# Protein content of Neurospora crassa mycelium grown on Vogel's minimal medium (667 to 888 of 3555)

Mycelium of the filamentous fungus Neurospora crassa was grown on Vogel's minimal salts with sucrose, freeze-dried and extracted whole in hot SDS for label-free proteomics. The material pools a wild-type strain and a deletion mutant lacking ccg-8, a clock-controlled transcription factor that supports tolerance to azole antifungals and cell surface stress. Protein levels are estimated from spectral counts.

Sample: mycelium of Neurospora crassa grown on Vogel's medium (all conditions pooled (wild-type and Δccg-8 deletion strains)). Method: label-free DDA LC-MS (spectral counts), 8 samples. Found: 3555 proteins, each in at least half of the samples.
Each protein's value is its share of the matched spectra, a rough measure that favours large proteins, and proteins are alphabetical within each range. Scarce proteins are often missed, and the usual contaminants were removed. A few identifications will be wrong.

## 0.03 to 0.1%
gene	protein
1A9.200	Eukaryotic translation initiation factor 3 subunit F
65E11.030	Imidazoleglycerol-phosphate dehydratase
acd-3	Acyl-CoA dehydrogenase family member 11
acr-2	DNA-directed RNA polymerase I subunit RPA2
acw-12	Anchored cell wall protein 12
ad-9	phosphoribosylglycinamide formyltransferase 1
adh-1	Alcohol dehydrogenase 1
adi1	Acireductone dioxygenase
aro-2	Chorismate synthase aro-2
aro-7	Phospho-2-dehydro-3-deoxyheptonate aldolase
arp-3	Actin-related protein 3
arp2	Actin-6
bdp-3	Bromodomain protein-3
crf3-1	SNF2-family ATP dependent chromatin remodeling factor snf21
cya-4	Cytochrome c oxidase subunit 5, mitochondrial
cyc-1	Cytochrome c
cys-17	Cysteine synthase 1
dot	Synaptojanin-1
eif3g	Eukaryotic translation initiation factor 3 subunit G
eif3h	Eukaryotic translation initiation factor 3 subunit H
fac-1	F-actin-capping protein subunit alpha
fkr-4	FK506-binding protein 4
gh3-1	beta-glucosidase
gna-1	Guanine nucleotide-binding protein alpha-1 subunit
gnb-1	Guanine nucleotide-binding protein beta subunit
gst-2	glutathione transferase
hH1	Histone H1
hh2b	Histone H2B
isn-1	IMP-specific 5'-nucleotidase 1
lys-4	Homoaconitase, mitochondrial
mak-1	Mitogen-activated protein kinase
mbf-1	Multiprotein-bridging factor 1
mig-3	12-oxophytodienoate reductase 1
mig-5	Aldo-keto reductase family 1 member C13
mob-2a	MOB-2A
mrp13	Small ribosomal subunit protein mS27
mrpl13	Large ribosomal subunit protein mL50
mrpl35	Large ribosomal subunit protein mL38
mrpl40	Large ribosomal subunit protein uL24m
msp-5	Pre-mRNA-splicing factor rse1
NAM9	Small ribosomal subunit protein uS4m
NCU00050	Pyruvate dehydrogenase X component
NCU00169	Translocation complex component
NCU00243	Microtubule-associated protein RP/EB family member 1
NCU00326	Calcium homeostasis protein Regucalcin
NCU00410	Eukaryotic release factor 1
NCU00424	Spo76 protein
NCU00443	Ran-specific GTPase-activating protein 1
NCU00520	Oxidoreductase
NCU00549	Glutathione transferase omega-1
NCU00573	Hsp70-like protein
NCU00579	Oxysterol binding protein 1, variant
NCU00655	enoyl-[acyl-carrier-protein] reductase
NCU00669	Dolichyl-diphosphooligosaccharide--protein glycosyltransferase subunit WBP1
NCU00742	Glycerol-3-phosphate dehydrogenase
NCU00768	mRNA binding post-transcriptional regulator
NCU00895	RAB GTPase Ypt5
NCU00964	MMS19 nucleotide excision repair protein
NCU01233	Aldose reductase
NCU01240	DUF1688-domain-containing protein
NCU01247	SCD domain-containing protein
NCU01428	5-hydroxyisourate hydrolase
NCU01446	Uracil phosphoribosyltransferase
NCU01523	GTP-binding protein ypt3
NCU01587	Cofilin
NCU01648	Dolichyl-phosphate-mannose--protein mannosyltransferase
NCU01689	Mitochondrial DNA replication protein YHM2, variant
NCU01701	Ribitol kinase
NCU01704	D-xylose 1-dehydrogenase (NADP(+), D-xylono-1,5-lactone-forming)
NCU01767	Phophatase 2C family protein
NCU01793	RNA binding domain-containing protein
NCU01878	Vesicle-mediated transporter
NCU01902	Glucosamine 6-phosphate N-acetyltransferase
NCU01948	Ribosomal protein Srp1
NCU02267	Mitochondrial protein Fmp25
NCU02361	Formamidase, variant
NCU02399	Uncharacterized protein
NCU02414	Translation initiation factor eIF2B subunit epsilon
NCU02450	Threonine dehydratase
NCU02459	DUF52 domain-containing protein
NCU02720	HTH La-type RNA-binding domain-containing protein
NCU02727	Aminomethyltransferase
NCU02742	Uncharacterized protein
NCU02771	Uroporphyrinogen decarboxylase
NCU02781	Actin-related protein 2/3 complex subunit
NCU02786	Glucose-6-phosphate 1-epimerase
NCU02800	Arsenite resistance protein Ars2
NCU02812	Uridylate kinase
NCU02884	Copper acquisition factor BIM1-like domain-containing protein
NCU02888	Uncharacterized protein
NCU02998	Nicotinate-nucleotide pyrophosphorylase [carboxylating]
NCU03050	Arp2/3 complex 34 kDa subunit
NCU03087	Diploid state maintenance protein chpA
NCU03108	Glutamate carboxypeptidase
NCU03126	HMG box domain-containing protein
NCU03151	Peroxisomal membrane protein
NCU03207	Ran GTPase activating protein 1
NCU03310	Prohibitin
NCU03357	Ubiquitin conjugation factor E4
NCU03500	Aminotransferase
NCU03648	Glutaminase A
NCU03662	MKT1 protein
NCU03731	HAD superfamily hydrolase
NCU03788	Cysteine synthase B
NCU03803	Sorbitol utilization protein SOU2
NCU03886	PH domain-containing protein
NCU03893	Short-chain dehydrogenase/reductase SDR
NCU04118	Aspartokinase
NCU04288	Poly(A)+ RNA export protein
NCU04323	dihydroorotase
NCU04333	ubiquitinyl hydrolase 1
NCU04474	Sulfite oxidase
NCU04522	Uncharacterized protein
NCU04535	Spindle pole body component
NCU04592	3-oxoacyl-(Acyl-carrier-protein) reductase
NCU04636	cysteine desulfurase
NCU04757	Altered inheritance of mitochondria protein 21
NCU04766	Ccr4-Not transcription complex subunit
NCU04898	Cation-transporting ATPase 4
NCU05160	ATP-dependent Zn protease
NCU05259	Acyl-CoA desaturase
NCU05289	Nucleolar GTP-binding protein 1
NCU05387	Hydrolase
NCU05495	Cyanovirin-N homolog
NCU05594	L-galactose dehydrogenase
NCU05608	Serine/threonine-protein kinase TOR
NCU05633	Stomatin family protein
NCU05974	Glycosidase
NCU06035	Elongation factor 1-beta
NCU06105	ADP-ribosylation factor-binding protein GGA1
NCU06200	DUF1682 domain-containing protein
NCU06210	Large ribosomal subunit protein eL28
NCU06284	Vacuolar protein sorting-associated protein 35
NCU06300	guanylate kinase
NCU06338	DNA topoisomerase 2
NCU06360	histidinol-phosphate transaminase
NCU06397	Profilin
NCU06413	Uncharacterized protein
NCU06532	Dihydroorotate reductase PyrE
NCU06558	D-amino-acid oxidase
NCU06560	HTH APSES-type domain-containing protein
NCU06603	D-lactate dehydratase
NCU06868	Sec23/Sec24 family protein
NCU06892	40S ribosomal protein S20
NCU06942	Vacuolar protein sorting-associated protein VPS4
NCU07020	Vacuolar protein sorting-associated protein vps17
NCU07159	Proteinase T
NCU07468	NAD dependent epimerase/dehydratase
NCU07474	Ergot alkaloid biosynthetic protein A
NCU07514	Transcription factor hoxa13
NCU07658	Protein transporter sec72
NCU07719	isopentenyl-diphosphate Delta-isomerase
NCU07734	Zinc finger protein gcs1
NCU07814	Sugar phosphate phosphatase
NCU07857	60S ribosomal protein L34
NCU08044	Oxidoreductase
NCU08183	Methyltransferase type 11 domain-containing protein
NCU08291	Ferrochelatase
NCU08295	RNA-binding La domain-containing protein
NCU08340	ADP-ribosylation factor
NCU08549	UDP-galactose 4-epimerase
NCU08561	Succinate/fumarate mitochondrial transporter
NCU08607	Endoplasmic reticulum-Golgi intermediate compartment protein
NCU08641	AAA+ ATPase domain-containing protein
NCU08923	Zinc knuckle domain-containing protein
NCU08954	YCII-related domain-containing protein
NCU08959	Uncharacterized protein
NCU08976	Elongation of fatty acids protein
NCU08997	Alkaline phosphatase
NCU09057	LEA domain-containing protein
NCU09116	Aromatic aminotransferase Aro8
NCU09118	DNA topoisomerase I
NCU09138	Peroxisomal dehydratase
NCU09237	KH domain RNA binding protein
NCU09380	Pumilio domain-containing protein
NCU09538	Dipeptidase
NCU09560	Superoxide dismutase
NCU09674	O-methyltransferase family 3
NCU09715	Trehalose-6-phosphate synthase
NCU09732	acetyl-CoA C-acetyltransferase
NCU09783	D-isomer specific 2-hydroxyacid dehydrogenase
NCU09794	NAD-binding Rossmann fold oxidoreductase
NCU09821	Oxidoreductase
NCU09992	Serine peptidase
NCU10009	ATP-binding cassette transporter
NCU10311	Mitochondrial ribosomal protein subunit S4
NCU10572	Short chain oxidoreductase
NCU10747	Nucleoporin Pom152
NCU11050	polynucleotide adenylyltransferase
NCU11381	Diphosphomevalonate decarboxylase
NCU12046	Gamma-butyrobetaine dioxygenase
nic-4	Kynurenine-oxoglutarate transaminase 1
nic-6	nicotinate phosphoribosyltransferase
nma111	Pro-apoptotic serine protease nma111
nuo-21	NADH-ubiquinone oxidoreductase 21 kDa subunit, mitochondrial
nuo-31	NADH-ubiquinone oxidoreductase 30.4 kDa subunit, mitochondrial
nuo-32	NADH-ubiquinone oxidoreductase 29.9 kDa subunit, mitochondrial
nup-20	Protein transport protein sec13
ods	Delta-12 fatty acid desaturase
pca-5	Proteasome subunit alpha type
pcb-5	Proteasome subunit beta
pcb-6	Proteasome component C5
pda-1	Porphobilinogen deaminase
pro-3	glutamate-5-semialdehyde dehydrogenase
qde-2	Post-transcriptional silencing protein QDE-2
rgb-1	Protein phosphatase PP2A regulatory subunit B
rgf1	Rho guanyl nucleotide exchange factor
rpl-24	Large ribosomal subunit protein eL24
rps-16	Small ribosomal subunit protein uS9
rps-25	Small ribosomal subunit protein eS25
rsm28	Small ribosomal subunit protein mS46
sec53	Phosphomannomutase
svf-1	Ceramide-binding protein svf-1
tca-17	L-lactate dehydrogenase
tcu-1	Copper transport protein
tim50	Mitochondrial import inner membrane translocase subunit tim50
tom40	Mitochondrial import receptor subunit tom40
trp-1	Multifunctional tryptophan biosynthesis protein
vel	non-specific serine/threonine protein kinase
vma-4	V-type proton ATPase subunit E
vma-5	V-type proton ATPase subunit C
xr	Xylose reductase